== S-Ribosyl-homocysteine ==

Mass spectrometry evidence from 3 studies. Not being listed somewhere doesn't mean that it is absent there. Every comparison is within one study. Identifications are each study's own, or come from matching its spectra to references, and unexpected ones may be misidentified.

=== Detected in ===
* prostate (Homo sapiens) — 1 study
* hematopoietic stem and progenitor cells (Mus musculus) — 1 study
* liver (Rattus norvegicus) — 1 study